PFDN1 (Prefoldin subunit 1) in Bos taurus

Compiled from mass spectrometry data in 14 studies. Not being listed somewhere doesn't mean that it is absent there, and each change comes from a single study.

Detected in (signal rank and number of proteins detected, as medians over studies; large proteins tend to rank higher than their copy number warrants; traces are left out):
testis | no. 680 of 4400 (1 study)
MDBK cells | no. 610 of 3100 (1 study)
MDBK cells (Bos taurus with Caprine alphaherpesvirus 1) | no. 620 of 3100 (1 study)
oocytes | no. 380 of 560 (1 study)
8-12 cell embryo | no. 770 of 1600 (1 study)
4-6 cell embryo | no. 830 of 1600 (1 study)
submandibular gland | no. 1200 of 3100 (1 study)
corpus luteum | no. 990 of 1700 (1 study)
embryo | no. 1000 of 1700 (1 study)
cumulus cells | no. 1200 of 2100 (1 study)
rumen epithelium | no. 1400 of 3000 (1 study)
arcuate nucleus | no. 1900 of 4300 (1 study)
kidney | no. 2600 of 5200 (1 study)
anterior pituitary | no. 2300 of 3800 (1 study)
granulosa cells | no. 2600 of 4100 (1 study)

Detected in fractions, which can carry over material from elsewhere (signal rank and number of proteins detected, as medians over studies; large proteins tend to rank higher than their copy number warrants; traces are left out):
oviduct, decellularized extracellular matrix | no. 89 of 2500 (1 study)
endometrium, decellularized extracellular matrix | no. 110 of 1900 (1 study)
ovarian cortex, decellularized extracellular matrix | no. 120 of 1900 (1 study)
ovarian medulla, decellularized extracellular matrix | no. 160 of 2200 (1 study)